**TMEM123 Porimin, Homo sapiens**

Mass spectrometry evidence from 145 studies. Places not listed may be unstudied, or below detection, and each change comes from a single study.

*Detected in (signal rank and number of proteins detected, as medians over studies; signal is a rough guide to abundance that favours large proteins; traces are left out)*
- CD34+ bone marrow cells  no. 260 of 4100 (1 study)
- EA.hy926 cells  no. 540 of 7900 (2 studies, 320 to 770)
- QBI-293 cells  no. 880 of 7000 (1 study)
- umbilical vein endothelial cells  no. 1100 of 5600 (2 studies, 590 to 1600)
- VL-17A cells  no. 1100 of 6100 (1 study)
- AML blasts  no. 1100 of 5000 (1 study)
- Panc-1 cells  no. 1200 of 6600 (3 studies, 660 to 3100)
- SK-MEL-2 cells  no. 1300 of 6600 (1 study)
- lung tumor  no. 1300 of 6800 (2 studies, 650 to 1900)
- DLD-1 cells  no. 1500 of 8900 (3 studies, 990 to 2400)
- skin tumor  no. 1400 of 6500 (1 study)
- HepG2 cells  no. 1600 of 7200 (8 studies, middle half 1300 to 3400)
- AGS cells  no. 1500 of 5300 (3 studies, 1200 to 2100)
- platelets  no. 1400 of 3800 (2 studies, 600 to 2100)
- prostate cancer cells  no. 2000 of 8400 (2 studies, 1000 to 3000)
- A549 cells  no. 1900 of 7600 (8 studies, middle half 1500 to 2600)
- LPS141 cells  no. 1900 of 6600 (1 study)
- MDA-MB-231 cells  no. 1900 of 6200 (7 studies, 1200 to 3200)
- BT-474 cells  no. 2000 of 7300 (2 studies, 1300 to 2800)
- HUVEC  no. 2100 of 7900 (2 studies, 1200 to 3100)
- NCI-H2030 cells  no. 1900 of 6200 (1 study)
- lung adenocarcinoma cells  no. 2100 of 7100 (2 studies, 1300 to 2800)
- PEO1 cells  no. 2000 of 6300 (1 study)
- HAP1 cells  no. 2300 of 8600 (3 studies, 1900 to 2500)
- epidermal keratinocytes  no. 1500 of 3400 (2 studies, 1000 to 1900)
- head and neck squamous cell carcinoma tumor  no. 2500 of 9200 (1 study)
- PC-3 cells  no. 2300 of 7600 (3 studies, 1300 to 3400)
- oral squamous cell carcinoma  no. 1800 of 4600 (1 study)
- ovarian tumor  no. 2600 of 8900 (1 study)
- neural stem cells  no. 2500 of 8400 (2 studies, 2300 to 2800)
- lymphoma cell lines  no. 2600 of 9100 (1 study)
- keratinocytes  no. 2000 of 4300 (3 studies, 1100 to 2900)
- BT-549 cells  no. 2200 of 4800 (1 study)
- rectal cancer  no. 2100 of 4000 (1 study)
- HEK293T cells  no. 3000 of 7800 (6 studies, 1500 to 3800)
- SH-SY5Y cells  no. 3100 of 8200 (4 studies, 1600 to 6400)
- HEK293 cells  no. 2900 of 6900 (9 studies, middle half 2200 to 3800)
- MCF10A cells  no. 3300 of 8400 (2 studies, 2200 to 4300)
- monocyte-derived macrophages  no. 2900 of 6300 (2 studies, 2600 to 3100)
- LP-1 cells  no. 3300 of 8100 (1 study)
- MM.1S cells  no. 3000 of 6900 (2 studies, 2600 to 3400)
- A375 cells  no. 3200 of 7400 (2 studies, 3000 to 3400)
- K562 cells  no. 3200 of 7200 (6 studies, 1700 to 4200)
- aortic valve  no. 2300 of 3800 (1 study)
- dermal fibroblasts  no. 2700 of 4900 (4 studies, 900 to 3800)
- OPM-2 cells  no. 3500 of 8100 (1 study)
- KG-1a cells  no. 3000 of 6000 (1 study)
- choroid plexus organoids  no. 3100 of 6300 (1 study)
- liver  no. 3100 of 6200 (2 studies, 2600 to 3600)
- LNCaP cells  no. 3500 of 7700 (2 studies, 2200 to 4900)
- colorectal tumor  no. 4100 of 10000 (1 study)
- iPSC-derived astrocytes  no. 3500 of 6800 (2 studies, 2400 to 4600)
- T47D cells  no. 3000 of 4800 (1 study)
- Hs 578T cells  no. 3400 of 5500 (1 study)
- melanoma cells  no. 4000 of 7400 (1 study)
- cerebral organoids  no. 4100 of 6800 (2 studies, 3900 to 4300)
- SW620 cells  no. 4200 of 7200 (1 study)
- MCF7 cells  no. 3900 of 6400 (3 studies, 3600 to 5600)
- NCI-H660 cells  no. 5000 of 9500 (1 study)
- induced pluripotent stem cells  no. 4700 of 8100 (3 studies, 4300 to 5500)
- HFFF2 cells  no. 4500 of 6700 (1 study)
- pancreas  no. 4400 of 6400 (1 study)

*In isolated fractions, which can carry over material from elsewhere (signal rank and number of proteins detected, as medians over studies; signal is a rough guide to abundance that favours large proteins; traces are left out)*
- OVCAR-8 cells, cell surface  no. 85 of 1300 (1 study)
- MDA-MB-231 cells, membranes  no. 230 of 4300 (1 study)
- MDA-MB-231 cells, extracellular vesicles  no. 350 of 1800 (1 study)
- HaCaT cells, cell surface  no. 320 of 1100 (1 study)
- glioblastoma cells, mitochondria-associated membranes  no. 950 of 7500 (1 study)
- SUP-B15 cells, cell surface  no. 620 of 2300 (1 study)
- MRC-5 cells, membranes  no. 720 of 2800 (1 study)
- myoblasts, membranes  no. 830 of 3000 (1 study)
- rhabdomyosarcoma cells, membranes  no. 1000 of 4500 (1 study)

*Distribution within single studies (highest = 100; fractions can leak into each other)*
- HCC1954 cells 100, BT-549 cells 78, HCC1569 cells 67, HCC70 cells 67, down to LCC2 cells 33
- HCC1143 cells 100, BT-20 cells 66, T47D cells 60, SUM149PT cells 57, down to MCF7 cells 39
- TOM-1 cells cell surface 100, SUP-B15 cells cell surface 90, BV-173 cells cell surface 59
- RPMI-7951 cells 100, SK-MEL-1 cells 73, SH-4 cells 70, SK-MEL-3 cells 64, down to G-361 cells 28
- CAL-33 cells 100, SK-N-AS cells 52, Jurkat cells 39, HEK293T cells 30
- HuH-6 cells 100, SNU-387 cells 58, Huh7 cells 56, HLE cells 51, down to PLC/PRF/5 cells 12
- Huh-6 cells 100, PH5CM-LTb1 cells 60, SNU-387 cells 57, Huh7 cells 56, down to PLC/PRF/5 cells 12
- fractions of MDA-MB-231 cells: small extracellular vesicles 100, blebbisomes 29, large extracellular vesicles 17, motile vesicles 5

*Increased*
- gemcitabine (20 nM, 24 h) vs untreated, in human A375 melanoma cells: 2.8× (n=3)
- doxycycline-induced EWSR1-FLI1 knockdown vs untreated, in human A673 Ewing sarcoma cells with doxycycline-inducible EWSR1-FLI1 shRNA: 1.7× (n=3)
- doxycycline-induced EWSR1-FLI1 knockdown vs untreated, in human EW-1 Ewing sarcoma cells with doxycycline-inducible EWSR1-FLI1 shRNA: 2.2× (n=3)
- invasive carcinoma vs FOXJ1-negative epithelium, in laser-microdissected epithelial cells from human fallopian tube lesions and high-grade serous carcinoma: 2.2× (n=6)
- gefitinib-resistant HCC827/GR vs parental HCC827, in human HCC827 lung adenocarcinoma cells: 1.7× (n=3)
- chronic heat stress 39 °C for 1 day vs 37 °C, wild type, in human HEK293T cells: 2× (n=3)
- cysteine-free medium vs complete medium (24 h), in human HEK293T cells: 2.1× (n=4)
- Torin2 (24 h) vs DMSO, in human HMC3 microglial cells: 1.9× (n=3)
- day 2 vs day 0 of neuronal differentiation, in H9 human embryonic stem cells differentiating into induced neurons by NGN2 induction: 2.2× (n=2)
- day 4 vs day 0 of neuronal differentiation, in H9 human embryonic stem cells differentiating into induced neurons by NGN2 induction: 2× (n=2)
- day 6 vs day 0 of neuronal differentiation, in H9 human embryonic stem cells differentiating into induced neurons by NGN2 induction: 2.2× (n=2)
- day 8 vs day 0 of neuronal differentiation, in H9 human embryonic stem cells differentiating into induced neurons by NGN2 induction: 2.4× (n=2); this study has 2 more such comparisons
- MYLIP knockdown vs non-targeting control, in lysosomes isolated by Lyso-IP from human K562 CRISPRi cells (total lysosomal extract): 1.4× (n=3)
- ATP6V1E1 knockdown vs non-targeting control, in lysosomes isolated by Lyso-IP from human K562 CRISPRi cells (total lysosomal extract): 2× (n=3)
- WEHI-092 (6 h) vs DMSO, in human MDA-MB-231 breast cancer cells: 1.6× (n=5)
- DOT1L inhibitor plus EZH2 inhibitor vs DMSO, in human OCI-Ly18 diffuse large B cell lymphoma cells: 1.5× (n=4)
- 10 µM TBBPA vs DMSO (8 days), in in vitro differentiated human SGBS adipocytes: 1.9× (n=4)
- temozolomide for 21 days vs untreated, in human U251 glioblastoma cells under continuous temozolomide treatment: 1.7× (n=5)

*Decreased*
- PeS-9 (4 µM, 48 h) vs DMSO vehicle, in human 22Rv1 prostate cancer cells: quantified only in DMSO 48 h (n=3)
- 22Rv1 prostate cancer cells vs benign RWPE-1 cells, both in MEM, in human 22Rv1 prostate cancer cells vs human RWPE-1 benign prostate epithelial cells: 1.7× (n=3)
- 14 days of differentiation (PBS) vs undifferentiated, in human neural stem cells differentiated in culture for 14 days vs human neural stem cells in culture: 2.2× (n=3)
- WEHI-092 (10 µM, 6 h) vs DMSO, in human DLD-1 colorectal cancer cells: 1.6× (n=5)
- WEHI-092 (6 h) vs DMSO, in human DLD-1 colorectal adenocarcinoma cells: 1.6× (n=5)
- TGFB1 (10 ng/mL, 48 h) vs untreated, in human HCCLM3 hepatocellular carcinoma cells: 1.6× (n=3)
- Inflachromene (5 days) vs untreated, in proliferative early-passage human IMR90 lung fibroblasts: 1.7× (n=3)
- Ngn2-induced neurons (18 days) vs hiPSCs, in human hiPSC-derived Ngn2-induced neurons vs human hiPSCs: 1.8× (n=2)
- iPSC 201B7 vs parental dermal fibroblasts, in human induced pluripotent stem cells 201B7 vs human dermal fibroblasts HDF1388 in culture: 2.7× (n=3)
- 10 nM R1881 vs ethanol vehicle, in human LNCaP cells grown in charcoal-stripped serum medium: 2× (n=3)
- compound T (48 h) vs DMSO, in human LNCaP cells: 1.6× (n=3)
- STARD7 shRNA knockdown vs control shRNA, in human MCF7 breast cancer cells: 1.9× (n=3)
- E14 (1 µM, 18 h) vs DMSO, in human MM.1S multiple myeloma cells: 2.1× (n=4)
- differentiated vs undifferentiated, wild type, in human SH-SY5Y neuroblastoma cells: 2.6× (n=3)
- retinoic acid in 10% FBS for 6 days vs undifferentiated, in human SH-SY5Y neuroblastoma cells: 1.6× (n=3)
- TBXT-inhibiting DARPin D4 vs control DARPin E3_5, both with non-targeting sgRNA, in human UM-Chor1 chordoma cells expressing Cas9: 2.1× (n=3)

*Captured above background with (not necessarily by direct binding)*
- StcE E447D pull-down vs unenriched lysate, in StcE E447D mucin pull-downs from human Capan-2 pancreatic cancer cell lysate vs human Capan-2 pancreatic cancer cell lysate: 4800× (n=3)
- FLAG-ACAD11 pull-down vs empty vector control pull-down, in anti-FLAG pull-downs from human HEK293 cells: 5× (n=5)
- ER-tag anti-HA IP vs control-tag IP, in human HEK293T cells expressing EMC3-mScarlet epitope-tag constructs: quantified only in ER IP (n=3)
- StcE E447D pull-down vs unenriched lysate, in StcE E447D mucin pull-downs from human K562 leukemia cell lysate vs human K562 leukemia cell lysate: 42000× (n=3)
- StcE E447D pull-down vs unenriched lysate, in StcE E447D mucin pull-downs from human OVCAR-3 ovarian cancer cell lysate vs human OVCAR-3 ovarian cancer cell lysate: 6900× (n=3)
- StcE E447D pull-down vs unenriched lysate, in StcE E447D mucin pull-downs from human SK-BR-3 breast cancer cell lysate vs human SK-BR-3 breast cancer cell lysate: 1900× (n=3)

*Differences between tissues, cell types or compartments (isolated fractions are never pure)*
- membrane/organelle fraction vs cytosol, resting cells, in Homo sapiens CD4+ T cells: 3× higher (n=3)
- isolated cerebral vessels vs bulk cortical tissue, in cortical brain tissue of healthy adult humans: 12× higher (n=4)
- immortalized HCMEC/D3 cells vs primary HBMVEC, in Homo sapiens: 2× lower (n=3)
- MoVes vs small EVs, in extracellular vesicles from human MDA-MB-231 breast cancer cells: 17× lower (n=3)